## Trypanosoma cruzi Tc00.1047053510817.60, Lysine decarboxylase-like protein

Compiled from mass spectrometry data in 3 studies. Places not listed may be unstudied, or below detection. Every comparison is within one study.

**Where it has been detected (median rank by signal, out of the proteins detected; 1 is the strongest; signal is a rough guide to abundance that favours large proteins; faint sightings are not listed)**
- epimastigotes	#1100 of 7500 (1 study)
- cultured cells	#980 of 2600 (2 studies, 970 to 990)
- amastigotes	#1700 of 4700 (1 study)
- trypomastigotes	#1500 of 3400 (1 study)
- cultured cells (Trypanosoma cruzi with Rattus norvegicus)	#1400 of 3100 (1 study)

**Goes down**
- Trypanosoma cruzi Sylvio X10 metacyclic trypomastigotes purified from culture vs Trypanosoma cruzi Sylvio X10 epimastigotes from axenic culture | metacyclic trypomastigotes vs epimastigotes | 1.5-fold (n=4)
- Trypanosoma cruzi Sylvio X10 amastigotes purified from infected H9-C2 cardiomyocyte cultures vs Trypanosoma cruzi Sylvio X10 epimastigotes from axenic culture | amastigotes vs epimastigotes | 1.9-fold (n=4)
- Trypanosoma cruzi Sylvio X10 cell culture-derived trypomastigotes from infected H9-C2 cardiomyocyte cultures vs Trypanosoma cruzi Sylvio X10 epimastigotes from axenic culture | cell-derived trypomastigotes vs epimastigotes | 1.7-fold (n=4)